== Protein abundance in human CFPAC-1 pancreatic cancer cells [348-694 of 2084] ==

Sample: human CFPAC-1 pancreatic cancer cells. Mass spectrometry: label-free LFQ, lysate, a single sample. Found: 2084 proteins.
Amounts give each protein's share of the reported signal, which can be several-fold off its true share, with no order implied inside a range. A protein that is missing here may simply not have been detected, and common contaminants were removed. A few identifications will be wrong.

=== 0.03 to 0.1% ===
ADH5 (Alcohol dehydrogenase class-3); AK2 (Adenylate kinase 2, mitochondrial); AKR1C3 (Aldo-keto reductase family 1 member C3); ANXA7 (Annexin A7); APEX1 (DNA repair nuclease/redox regulator APEX1); ARCN1 (Coatomer subunit delta); ARF1/ARF3 (ADP-ribosylation factor 1); ATP5PO (ATP synthase peripheral stalk subunit OSCP, mitochondrial); B2M (Beta-2-microglobulin); BANF1 (Barrier-to-autointegration factor); CACYBP (Calcyclin-binding protein); CALU (Calumenin); CAPN1 (Calpain-1 catalytic subunit); CBX3 (Chromobox protein homolog 3); COPB1 (Coatomer subunit beta); CORO1C (Coronin-1C); CPNE1 (Copine-1); CRYZ (Quinone oxidoreductase).
CS (Citrate synthase, mitochondrial); DARS1 (Aspartate--tRNA ligase, cytoplasmic); DDX17 (Probable ATP-dependent RNA helicase DDX17); DDX3X/DDX3Y/DDX4 (ATP-dependent RNA helicase DDX3X); DLST (Dihydrolipoyllysine-residue succinyltransferase component of 2-oxoglutarate dehydrogenase complex, mitochondrial); DPYSL3 (Dihydropyrimidinase-related protein 3); ECH1 (Delta(3,5)-Delta(2,4)-dienoyl-CoA isomerase, mitochondrial); EEF1A2 (Elongation factor 1-alpha 2); EFHD2/EFHD1 (EF-hand domain-containing protein D2); EHD1 (EH domain-containing protein 1); EIF2S2 (Eukaryotic translation initiation factor 2 subunit 2); EIF2S3/EIF2S3B (Eukaryotic translation initiation factor 2 subunit 3); EIF3B (Eukaryotic translation initiation factor 3 subunit B); EIF3C/EIF3CL (Eukaryotic translation initiation factor 3 subunit C); EIF3E (Eukaryotic translation initiation factor 3 subunit E); EIF6 (Eukaryotic translation initiation factor 6); ERH (Enhancer of rudimentary homolog); ETFB (Electron transfer flavoprotein subunit beta).
FABP5/FABP5P3 (Fatty acid-binding protein 5); FDPS (Farnesyl pyrophosphate synthase); FKBP1A (Peptidyl-prolyl cis-trans isomerase FKBP1A); GCN1 (Stalled ribosome sensor GCN1); GFPT1 (Glutamine--fructose-6-phosphate aminotransferase [isomerizing] 1); GLO1 (Lactoylglutathione lyase); GNB2/LZTS2 (Guanine nucleotide-binding protein G(I)/G(S)/G(T) subunit beta-2); GOT1 (Aspartate aminotransferase, cytoplasmic); GSTM3 (Glutathione S-transferase Mu 3); HDGF (Hepatoma-derived growth factor); HINT1 (Adenosine 5'-monophosphoramidase HINT1); HNRNPA0 (Heterogeneous nuclear ribonucleoprotein A0); HNRNPAB (Heterogeneous nuclear ribonucleoprotein A/B); HNRNPH3 (Heterogeneous nuclear ribonucleoprotein H3); HNRNPR (Heterogeneous nuclear ribonucleoprotein R); HNRNPUL2 (Heterogeneous nuclear ribonucleoprotein U-like protein 2); HSD17B10 (3-hydroxyacyl-CoA dehydrogenase type-2); HSPB1 (Heat shock protein beta-1).
IDH2 (Isocitrate dehydrogenase [NADP], mitochondrial); ILF2 (Interleukin enhancer-binding factor 2); ILF3 (Interleukin enhancer-binding factor 3); IMPDH2 (Inosine-5'-monophosphate dehydrogenase 2); KARS1 (Lysine--tRNA ligase); KHSRP (Far upstream element-binding protein 2); KIF5B/KIF5C (Kinesin-1 heavy chain); LAD1 (Ladinin-1); LAMC2 (Laminin subunit gamma-2); LMNB2 (Lamin-B2); LRRC59 (Leucine-rich repeat-containing protein 59); LTA4H (Leukotriene A-4 hydrolase); MAPRE1 (Microtubule-associated protein RP/EB family member 1); NACA/NACA4P (Nascent polypeptide-associated complex subunit alpha); NASP (Nuclear autoantigenic sperm protein); NSFL1C (NSFL1 cofactor p47); NUMA1 (Nuclear mitotic apparatus protein 1); OLA1 (Obg-like ATPase 1).
PACSIN2 (Protein kinase C and casein kinase substrate in neurons protein 2); PDCD6IP (Programmed cell death 6-interacting protein); PDLIM7 (PDZ and LIM domain protein 7); PDXK (Pyridoxal kinase); PEBP1 (Phosphatidylethanolamine-binding protein 1); PFN2 (Profilin-2); PHB2 (Prohibitin-2); PHGDH (D-3-phosphoglycerate dehydrogenase); PLAT (Tissue-type plasminogen activator); PNP (Purine nucleoside phosphorylase); PRKCSH (Glucosidase 2 subunit beta); PSMA2 (Proteasome subunit alpha type-2); PSMA3 (Proteasome subunit alpha type-3); PSMB1 (Proteasome subunit beta type-1); PSMC2 (26S proteasome regulatory subunit 7); PSMC3 (26S proteasome regulatory subunit 6A); PSMC6 (26S proteasome regulatory subunit 10B); RAB7A (Ras-related protein Rab-7a).
RAC1/RAC3 (Ras-related C3 botulinum toxin substrate 1); RANBP1/PKIB (Ran-specific GTPase-activating protein); RAP1B/RAP1BL (Ras-related protein Rap-1b); RARS1 (Arginine--tRNA ligase, cytoplasmic); RNPEP (Aminopeptidase B); RPL17 (Large ribosomal subunit protein uL22); RPL19 (Large ribosomal subunit protein eL19); RPL23 (Large ribosomal subunit protein uL14); RPL27 (Large ribosomal subunit protein eL27); RPL27A (Large ribosomal subunit protein uL15); RPL30 (Large ribosomal subunit protein eL30); RPL31 (Large ribosomal subunit protein eL31); RPL32 (Large ribosomal subunit protein eL32); RPL35A (Large ribosomal subunit protein eL33); RPL9 (Large ribosomal subunit protein uL6); RPS14 (Small ribosomal subunit protein uS11); RPS16 (Small ribosomal subunit protein uS9); RPS21 (Small ribosomal subunit protein eS21).
RPS26/RPS26P11 (Small ribosomal subunit protein eS26); S100A13 (Protein S100-A13); S100A16 (Protein S100-A16); SEPTIN2 (Septin-2); SEPTIN7 (Septin-7); SERPINB1 (Leukocyte elastase inhibitor); SF3B1 (Splicing factor 3B subunit 1); SF3B3 (Splicing factor 3B subunit 3); SHMT2 (Serine hydroxymethyltransferase, mitochondrial); SMS (Spermine synthase); SNRNP70 (U1 small nuclear ribonucleoprotein 70 kDa); SNRPD2 (Small nuclear ribonucleoprotein Sm D2); SRSF2 (Serine/arginine-rich splicing factor 2); SSB (Lupus La protein); SSRP1 (FACT complex subunit SSRP1); SUB1 (Activated RNA polymerase II transcriptional coactivator p15); TES (Testin); TPD52L2 (Tumor protein D54).
TPT1/TPT1P8 (Translationally-controlled tumor protein); TUBA1C (Tubulin alpha-1C chain); TUBB8 (Tubulin beta-8 chain); UBE2N/UBE2NL (Ubiquitin-conjugating enzyme E2 N); VPS35 (Vacuolar protein sorting-associated protein 35); XPO1 (Exportin-1).

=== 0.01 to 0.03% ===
ABCE1 (ATP-binding cassette sub-family E member 1); ACTR1A (Alpha-centractin); ACTR2 (Actin-related protein 2); AKR1A1 (Aldo-keto reductase family 1 member A1); ALDH7A1 (Alpha-aminoadipic semialdehyde dehydrogenase); AP2B1 (AP-2 complex subunit beta); ARHGAP1 (Rho GTPase-activating protein 1); ARPC4 (Actin-related protein 2/3 complex subunit 4); ATP5PD (ATP synthase peripheral stalk subunit d, mitochondrial); BLVRA (Biliverdin reductase A); BLVRB (Flavin reductase (NADPH)); BOLA2 (BolA-like protein 2).
BPNT1 (3'(2'),5'-bisphosphate nucleotidase 1); BZW1 (eIF5-mimic protein 2); CAD/CPS1 (Multifunctional protein CAD); CAPRIN1 (Caprin-1); CAPZA2 (F-actin-capping protein subunit alpha-2); CD2AP (CD2-associated protein); CD44 (CD44 antigen); CD47 (Leukocyte surface antigen CD47); CD55 (Complement decay-accelerating factor); CD59 (CD59 glycoprotein); CDC42 (Cell division control protein 42 homolog); CHMP4B/CHMP4BP1 (Charged multivesicular body protein 4b).
CLIC4 (Chloride intracellular channel protein 4); CLTA (Clathrin light chain A); CNN2 (Calponin-2); COPE (Coatomer subunit epsilon); CORO1B (Coronin-1B); COX5A (Cytochrome c oxidase subunit 5A, mitochondrial); CPNE3/CPNE8/CPNE5/… (Copine-3); CRIP1 (Cysteine-rich protein 1); CRIP2 (Cysteine-rich protein 2); CSTB (Cystatin-B); CTNNB1 (Catenin beta-1); CTPS1 (CTP synthase 1).
CTSD (Cathepsin D); DDB1 (DNA damage-binding protein 1); DDOST (Dolichyl-diphosphooligosaccharide--protein glycosyltransferase 48 kDa subunit); DDX1 (ATP-dependent RNA helicase DDX1); DEK (Protein DEK); DHX15 (ATP-dependent RNA helicase DHX15); DIAPH1 (Protein diaphanous homolog 1); DLD (Dihydrolipoyl dehydrogenase, mitochondrial); DNAJB1 (DnaJ homolog subfamily B member 1); DPP3 (Dipeptidyl peptidase 3); DPYSL2 (Dihydropyrimidinase-related protein 2); DSG2 (Desmoglein-2).
DSP (Desmoplakin); DTYMK (Thymidylate kinase); DUT (Deoxyuridine 5'-triphosphate nucleotidohydrolase, mitochondrial); DYNLL1 (Dynein light chain 1, cytoplasmic); EHD4 (EH domain-containing protein 4); EIF3F (Eukaryotic translation initiation factor 3 subunit F); EIF3I (Eukaryotic translation initiation factor 3 subunit I); EIF3L (Eukaryotic translation initiation factor 3 subunit L); EIF4A3 (Eukaryotic initiation factor 4A-III); EIF5 (Eukaryotic translation initiation factor 5); ELAVL1/ELAVL2 (ELAV-like protein 1); ETF1 (Eukaryotic peptide chain release factor subunit 1).
FAM3C (Protein FAM3C); FARSB (Phenylalanine--tRNA ligase beta subunit); FEN1 (Flap endonuclease 1); FH (Fumarate hydratase, mitochondrial); FKBP3 (Peptidyl-prolyl cis-trans isomerase FKBP3); FKBP4 (Peptidyl-prolyl cis-trans isomerase FKBP4); FUS (RNA-binding protein FUS); G3BP1 (Ras GTPase-activating protein-binding protein 1); GARS1 (Glycine--tRNA ligase); GLRX (Glutaredoxin-1); GLRX3 (Glutaredoxin-3); GMPS (GMP synthase [glutamine-hydrolyzing]).
GNB1/GNB3 (Guanine nucleotide-binding protein G(I)/G(S)/G(T) subunit beta-1); GSPT1/GSPT2 (Eukaryotic peptide chain release factor GTP-binding subunit ERF3A); GSR (Glutathione reductase, mitochondrial); GSS (Glutathione synthetase); H1-5 (Histone H1.5); HADHB (Trifunctional enzyme subunit beta, mitochondrial); HARS1 (Histidine--tRNA ligase, cytoplasmic); HDLBP (Vigilin); HK1 (Hexokinase-1); HMGA1 (High mobility group protein HMG-I/HMG-Y); HNRNPDL (Heterogeneous nuclear ribonucleoprotein D-like); HPCAL1/HPCA/NCALD (Hippocalcin-like protein 1).
HPRT1 (Hypoxanthine-guanine phosphoribosyltransferase); HSD17B4 (Peroxisomal multifunctional enzyme type 2); HUWE1 (E3 ubiquitin-protein ligase HUWE1); IARS1 (Isoleucine--tRNA ligase, cytoplasmic); IGF2BP3 (Insulin-like growth factor 2 mRNA-binding protein 3); IMMT (MICOS complex subunit MIC60); IPO4 (Importin-4); IPO5/RANBP6 (Importin-5); IPO7 (Importin-7); ITGA2 (Integrin alpha-2); ITGA3 (Integrin alpha-3); KTN1/MARF1 (Kinectin).
LAMA3 (Laminin subunit alpha-3); LAP3 (Cytosol aminopeptidase); LARS1 (Leucine--tRNA ligase, cytoplasmic); LCN2 (Neutrophil gelatinase-associated lipocalin); LMO7 (LIM domain only protein 7); LUC7L2/FMC1 (Putative RNA-binding protein Luc7-like 2); MARS1 (Methionine--tRNA ligase, cytoplasmic); MTAP (S-methyl-5'-thioadenosine phosphorylase); MTPN (Myotrophin); MYH14 (Myosin-14); MYL1/MYL3 (Myosin light chain 1/3, skeletal muscle isoform); NAP1L1 (Nucleosome assembly protein 1-like 1).
NAPRT (Nicotinate phosphoribosyltransferase); NCEH1 (Neutral cholesterol ester hydrolase 1); NME1 (Nucleoside diphosphate kinase A); NSUN2 (RNA cytosine C(5)-methyltransferase NSUN2); NUTF2 (Nuclear transport factor 2); OTUB1 (Ubiquitin thioesterase OTUB1); PAK2 (Serine/threonine-protein kinase PAK 2); PARP1 (Poly [ADP-ribose] polymerase 1); PFDN5 (Prefoldin subunit 5); PGLS (6-phosphogluconolactonase); PPP2CA (Serine/threonine-protein phosphatase 2A catalytic subunit alpha isoform); PRDX2 (Peroxiredoxin-2).
PRDX4 (Peroxiredoxin-4); PRPF19 (Pre-mRNA-processing factor 19); PRPF8 (Pre-mRNA-processing-splicing factor 8); PSMB2 (Proteasome subunit beta type-2); PSMB4 (Proteasome subunit beta type-4); PSMB5 (Proteasome subunit beta type-5); PSMB6 (Proteasome subunit beta type-6); PSMB7 (Proteasome subunit beta type-7); PSMC1 (26S proteasome regulatory subunit 4); PSMC4 (26S proteasome regulatory subunit 6B); PSMC5 (26S proteasome regulatory subunit 8); PSMD1 (26S proteasome non-ATPase regulatory subunit 1).
PSMD11 (26S proteasome non-ATPase regulatory subunit 11); PSMD13 (26S proteasome non-ATPase regulatory subunit 13); PSMD3 (26S proteasome non-ATPase regulatory subunit 3); PSMD4 (26S proteasome non-ATPase regulatory subunit 4); PUF60 (Poly(U)-binding-splicing factor PUF60); QARS1 (Glutamine--tRNA ligase); RAB2A/RAB2B (Ras-related protein Rab-2A); RAB5C (Ras-related protein Rab-5C); RAB6A (Ras-related protein Rab-6A); RAD23B (UV excision repair protein RAD23 homolog B); RALY (RNA-binding protein Raly); RANGAP1 (Ran GTPase-activating protein 1).
RBBP4 (Histone-binding protein RBBP4); RBM14 (RNA-binding protein 14); RCC1 (Regulator of chromosome condensation); RCC2 (Protein RCC2); RDX (Radixin); RPL21 (Large ribosomal subunit protein eL21); RPL24 (Large ribosomal subunit protein eL24); RPL26 (Large ribosomal subunit protein uL24); RPL29 (Large ribosomal subunit protein eL29); RPL34 (Large ribosomal subunit protein eL34); RPL36 (Large ribosomal subunit protein eL36); RPL36A (Large ribosomal subunit protein eL42).
RPN2 (Dolichyl-diphosphooligosaccharide--protein glycosyltransferase subunit 2); RPS10/RPS10P5 (Small ribosomal subunit protein eS10); RPS15A (Small ribosomal subunit protein uS8); RPS17 (Small ribosomal subunit protein eS17); RPS20 (Small ribosomal subunit protein uS10); RPS23 (Small ribosomal subunit protein uS12); RPS27 (Small ribosomal subunit protein eS27); RPS28 (Small ribosomal subunit protein eS28); RTCB (RNA-splicing ligase RtcB homolog); RTN4 (Reticulon-4); SAR1A (Small COPII coat GTPase SAR1A); SCP2 (Sterol carrier protein 2).
SDHA (Succinate dehydrogenase [ubiquinone] flavoprotein subunit, mitochondrial); SEPTIN11/SEPTIN6 (Septin-11); SERBP1 (SERPINE1 mRNA-binding protein 1); SERPINB6 (Serpin B6); SERPINH1 (Serpin H1); SF3B2 (Splicing factor 3B subunit 2); SH3BGRL3 (SH3 domain-binding glutamic acid-rich-like protein 3); SLC25A24 (Mitochondrial adenyl nucleotide antiporter SLC25A24); SNRNP200 (U5 small nuclear ribonucleoprotein 200 kDa helicase); SNRPB/SNRPN (Small nuclear ribonucleoprotein-associated proteins B and B'); SNRPD1 (Small nuclear ribonucleoprotein Sm D1); SNRPD3 (Small nuclear ribonucleoprotein Sm D3).
SRP14 (Signal recognition particle 14 kDa protein); SRP9 (Signal recognition particle 9 kDa protein); SRSF6 (Serine/arginine-rich splicing factor 6); SRSF7 (Serine/arginine-rich splicing factor 7); SSBP1 (Single-stranded DNA-binding protein, mitochondrial); ST13/ST13P5/ST13P4 (Hsc70-interacting protein); STRAP (Serine-threonine kinase receptor-associated protein); SUMO2/SUMO4 (Small ubiquitin-related modifier 2); TARDBP (TAR DNA-binding protein 43); TCEA1/TCEA2 (Transcription elongation factor A protein 1); TJP2 (Tight junction protein 2); TMOD3/TMOD2 (Tropomodulin-3).
TMPO (Lamina-associated polypeptide 2, isoform alpha); TNPO1 (Transportin-1); TPM1 (Tropomyosin alpha-1 chain); TRA2B (Transformer-2 protein homolog beta); TRAP1 (Heat shock protein 75 kDa, mitochondrial); TRIM25 (E3 ubiquitin/ISG15 ligase TRIM25); TRIM28 (Transcription intermediary factor 1-beta); TUBA4A (Tubulin alpha-4A chain); TXNRD1 (Thioredoxin reductase 1, cytoplasmic); U2AF1/U2AF1L4 (Splicing factor U2AF 35 kDa subunit); U2AF2 (Splicing factor U2AF 65 kDa subunit); UBE2D3/UBE2D2 (Ubiquitin-conjugating enzyme E2 D3).
UBE2K (Ubiquitin-conjugating enzyme E2 K); UBE2L3/UBE2L5 (Ubiquitin-conjugating enzyme E2 L3); UGGT1 (UDP-glucose:glycoprotein glucosyltransferase 1); UGP2 (UTP--glucose-1-phosphate uridylyltransferase); USP5 (Ubiquitin carboxyl-terminal hydrolase 5); VASP (Vasodilator-stimulated phosphoprotein); VAT1 (Synaptic vesicle membrane protein VAT-1 homolog); VDAC3 (Non-selective voltage-gated ion channel VDAC3); XPNPEP1 (Xaa-Pro aminopeptidase 1); YARS1 (Tyrosine--tRNA ligase, cytoplasmic); ZNF185 (Zinc finger protein 185).